VIP4, Protein LEO1 homolog in Arabidopsis thaliana [Q9FNQ0]

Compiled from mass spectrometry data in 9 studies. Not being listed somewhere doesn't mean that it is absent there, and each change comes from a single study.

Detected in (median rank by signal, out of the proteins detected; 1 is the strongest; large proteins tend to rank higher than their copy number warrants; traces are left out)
- whole plant  #3000 of 10000 (1 study)
- root  #3600 of 7800 (2 studies, 2300 to 4800)

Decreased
- lon1-1 mutant vs wild type Col-0, in 8-day-old dark-grown seedlings of Arabidopsis thaliana: 1.9× (n=3)
- nitrogen starvation vs control with nitrogen, in atg5 knockout, in Arabidopsis thaliana plants: 2.5× (n=4)
- nitrogen starvation vs control with nitrogen, in atg7 knockout, in Arabidopsis thaliana plants: 3.2× (n=4)
- nitrogen starvation vs control with nitrogen, in atg8 nine-gene mutant, in Arabidopsis thaliana plants: 3.9× (n=4)

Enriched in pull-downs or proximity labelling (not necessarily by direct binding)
- nuclear TurboID-YFP-NLS vs wild type, both with 50 µM biotin for 3 h, in streptavidin pull-downs from 5-day-old Arabidopsis thaliana seedlings: 4.1× (n=3)
- PININ-TurboID vs TurboID-YFP control, in streptavidin pull-downs from 10-day-old Arabidopsis thaliana seedlings: quantified only in PININ-TurboID (n=3)
- SR45-TurboID vs TurboID-YFP control, in streptavidin pull-downs from 10-day-old Arabidopsis thaliana seedlings: 2.6× (n=3)
- RSB-TurboID pull-down vs YFP-TurboID control, in streptavidin pull-downs from biotin-treated Arabidopsis thaliana seedlings expressing TurboID fusions: 2.9× (n=3)

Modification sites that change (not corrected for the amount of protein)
- S126 and/or S128 phosphorylation (Q9FNQ0): phosphate vs phosphate-starved, in Arabidopsis thaliana suspension cell cultures: 3.6× lower (n=4)